# Homo sapiens NPTX2, Neuronal pentraxin-2 [P47972]

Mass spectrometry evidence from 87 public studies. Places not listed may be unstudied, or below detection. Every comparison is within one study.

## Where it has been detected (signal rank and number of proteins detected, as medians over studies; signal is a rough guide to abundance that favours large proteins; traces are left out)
* Ewing sarcoma cells — rank 900 of 7300 (1 study)
* cerebrospinal fluid — rank 360 of 860 (20 studies, middle half 340 to 410)
* vitreous humor — rank 320 of 650 (2 studies, 250 to 390)
* aqueous humor — rank 430 of 1100 (3 studies, 380 to 540)
* COR-L24 cells — rank 1400 of 8500 (1 study)
* midbrain organoids — rank 1200 of 6300 (1 study)
* stem cell-derived islets — rank 1100 of 4700 (1 study)
* hippocampal graft (Homo sapiens with Mus musculus) — rank 1600 of 7600 (1 study)
* pancreatic islets — rank 1300 of 4700 (3 studies, 1300 to 2400)
* uterine fluid — rank 1100 of 2400 (1 study)
* CA1 region of hippocampus — rank 1700 of 5300 (1 study)
* cerebral cortex — rank 1900 of 5500 (4 studies, 1500 to 3600)
* perirhinal cortex — rank 1800 of 4900 (1 study)
* entorhinal cortex — rank 1900 of 4800 (1 study)
* hippocampus — rank 1900 of 4700 (2 studies, 1800 to 1900)
* prefrontal cortex — rank 2600 of 8500 (1 study)
* NCI-H660 cells — rank 2800 of 9500 (1 study)
* iPSC-derived neural cells — rank 2700 of 8300 (1 study)
* dentate gyrus — rank 2200 of 4900 (1 study)
* craniopharyngioma — rank 2000 of 3600 (1 study)
* granulosa cells — rank 2300 of 4600 (3 studies, 2100 to 2400)
* skull — rank 2000 of 3300 (1 study)
* frontal cortex — rank 2200 of 4100 (1 study)
* temporal cortex — rank 2500 of 4800 (2 studies, 2400 to 2500)
* induced neurons — rank 3400 of 6800 (2 studies, 2700 to 4000)
* skull bone marrow — rank 2800 of 4300 (1 study)
* brain — rank 3200 of 5100 (1 study)
* pancreatic neuroendocrine neoplasm — rank 3700 of 7000 (1 study)
* KCNR cells — rank 4400 of 8700 (1 study)
* cerebral organoids — rank 3800 of 6100 (1 study)
* white matter — rank 4100 of 6900 (1 study)
* iPSC-derived neurons — rank 4400 of 7500 (4 studies, 4000 to 4900)
* SH-SY5Y cells — rank 4600 of 7500 (3 studies, 4100 to 5600)
* medulloblastoma — rank 4800 of 7700 (2 studies, 3800 to 5700)
* medulloblastoma tumor — rank 5800 of 8300 (1 study)
* embryonic stem cells — rank 6300 of 9000 (1 study)
* embryoid bodies — rank 6500 of 9500 (1 study)

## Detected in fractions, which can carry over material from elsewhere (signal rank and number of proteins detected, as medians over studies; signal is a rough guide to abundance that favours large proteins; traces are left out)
* HEK293 cells, culture medium — rank 97 of 1300 (1 study)
* iPSC-derived astrocytes, culture medium — rank 210 of 3100 (1 study)
* SW480 cells, culture medium — rank 290 of 3700 (2 studies, 210 to 370)
* HCC4018 cells, culture medium — rank 220 of 1500 (1 study)
* cerebral organoids, extracellular vesicles — rank 220 of 1300 (1 study)
* HEK293T cells, culture medium — rank 320 of 1600 (1 study)
* Man-13 embryonic stem cells, culture medium — rank 430 of 2300 (1 study)
* cerebrospinal fluid, bead-enriched fraction — rank 370 of 1500 (1 study)

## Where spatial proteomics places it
* mitochondrion (UniProt gives secreted) — NCI-H1568 cells
* nucleus (UniProt gives secreted) — NCI-H727 cells

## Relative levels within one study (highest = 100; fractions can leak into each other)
* COR-L24 cells 100, KYSE-270 cells 1

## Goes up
* patient-derived GNS166 glioma stem cells cultured as adherent neural stem cell cultures | 5 µM FRB44 vs untreated | quantified only in FRB44 (n=4)
* patient-derived GNS166 glioma stem cells cultured as adherent neural stem cell cultures | 5 µM FRB56 vs untreated | quantified only in FRB56 (n=4)
* human GSC456 glioblastoma stem cells | YRDC knockdown vs control knockdown, both in high threonine medium | 2.2x (n=4)
* human iPSC-derived NGN2-induced glutamatergic neurons | differentiation time point 10 vs time point 1 | 6.2x (n=2)
* H9 human embryonic stem cells differentiating into induced neurons by NGN2 induction | day 1 vs day 0 of neuronal differentiation | 4.4x (n=2)
* H9 human embryonic stem cells differentiating into induced neurons by NGN2 induction | day 2 vs day 0 of neuronal differentiation | 5.9x (n=2)
* H9 human embryonic stem cells differentiating into induced neurons by NGN2 induction | day 4 vs day 0 of neuronal differentiation | 2.9x (n=2)
* H9 human embryonic stem cells differentiating into induced neurons by NGN2 induction | day 6 vs day 0 of neuronal differentiation | 4.1x (n=2); this study has 3 more such comparisons
* human H9 embryonic stem cell-derived induced neurons at day 20 of differentiation | ATG12 knockout vs wild type | 1.5x (n=4)
* human KOLF2.1J iPSCs differentiated into neurons in culture | day 3 of neuronal differentiation vs undifferentiated iPSCs | quantified only in day 3 (n=5)
* human KOLF2.1J iPSCs differentiated into neurons in culture | day 7 of neuronal differentiation vs undifferentiated iPSCs | quantified only in day 7 (n=5)
* human KOLF2.1J iPSCs differentiated into neurons in culture | day 10 of neuronal differentiation vs undifferentiated iPSCs | quantified only in day 10 (n=5)
* human KOLF2.1J iPSCs differentiated into neurons in culture | day 14 of neuronal differentiation vs undifferentiated iPSCs | quantified only in day 14 (n=5)
* human NGN3-inducible iPSC-derived neurons (NGN3m line) differentiated in culture | day 3 vs day 0 of doxycycline-induced NGN3 differentiation | quantified only in Day 3 (n=3)
* human NGN3-inducible iPSC-derived neurons (NGN3m line) differentiated in culture | day 5 vs day 0 of doxycycline-induced NGN3 differentiation | quantified only in Day 5 (n=3)
* human induced pluripotent stem cell-derived retinal pigment epithelium monolayers | 12 h after enzymatic dissociation vs undissociated monolayer | 1.5x (n=3)
* human induced pluripotent stem cell-derived retinal pigment epithelium monolayers | 48 h after enzymatic dissociation vs undissociated monolayer | 1.5x (n=3)
* human SH-SY5Y neuroblastoma cells | differentiated vs undifferentiated, wild type | quantified only in Diff WT (n=3)
* human SH-SY5Y neuroblastoma cells | retinoic acid in 10% FBS for 6 days vs undifferentiated | 10x (n=3)
* human SH-SY5Y neuroblastoma cells | retinoic acid then retinoic acid plus TPA in 10% FBS for 6 days vs undifferentiated | 7.2x (n=3)
* human SH-SY5Y neuroblastoma cells | retinoic acid in 3% FBS for 6 days vs undifferentiated | 15x (n=3)
* human SH-SY5Y neuroblastoma cells | retinoic acid then retinoic acid plus TPA in 3% FBS for 6 days vs undifferentiated | 12x (n=3)

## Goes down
* brain tissue from human donors | c9+FTLD-TDP vs healthy control | 2.1x (n=10)
* human cerebrospinal fluid | Alzheimer's disease vs control | 2x (n=15)
* embryoid bodies differentiated from human HS980 embryonic stem cells vs human HS980 embryonic stem cells | embryoid body differentiation vs undifferentiated stem cells | 1.6x (n=3)
* immortalized human KM155C25 skeletal muscle satellite cells | differentiation day 1 (24 h) vs proliferating myoblasts (day -1) | 2.7x (n=3)
* immortalized human KM155C25 skeletal muscle satellite cells | differentiation day 2 (48 h) vs proliferating myoblasts (day -1) | 3.7x (n=3)
* immortalized human KM155C25 skeletal muscle satellite cells | differentiation day 3 (72 h) vs proliferating myoblasts (day -1) | 3.5x (n=3)
* immortalized human KM155C25 skeletal muscle satellite cells | differentiation day 4 (96 h) vs proliferating myoblasts (day -1) | 3.4x (n=3)
* conditioned culture medium of human Man-13 embryonic stem cells | E6 medium (no FGF2 or TGFβ, 48 h) vs E8 medium | 4.2x (n=4)
* laser-microdissected grey matter of temporal cortex from human post-mortem brain | semantic dementia vs non-demented controls | 4.9x (n=22)
* post-mortem middle temporal lobe grey matter from human donors | early-onset Alzheimer's disease vs age-matched cognitively unimpaired younger controls | 2.6x (n=11)
* post-mortem middle temporal lobe grey matter from human donors | late-onset Alzheimer's disease vs age-matched cognitively unimpaired older controls | 2.4x (n=31)

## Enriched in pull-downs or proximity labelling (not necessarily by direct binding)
* culture medium of human 293T cells | biotinylated glycoproteins vs non-biotinylated background, TECPR2 mutant cells | 25x (n=4)

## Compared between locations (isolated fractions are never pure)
* extracellular vesicles isolated by density gradient from postmortem brain tissue of individuals with Alzheimer's disease | density fraction 4 (endo-lysosomal-enriched EVs) vs fraction 1 (plasma membrane-enriched EVs) | 1.8x higher (n=8)
* cortical brain tissue of healthy adult humans | isolated cerebral vessels vs bulk cortical tissue | 4.3x lower (n=4)
* Homo sapiens cerebrospinal fluid | extracellular vesicles vs input CSF | 3.2x lower (n=2, technical repeats)
* Homo sapiens iPSC-derived cortical neurons | neurites vs somata, wild-type ZNF804A | 2x lower (n=5)
* Homo sapiens | islets vs exocrine tissue, non-pregnant | 10x higher (n=6)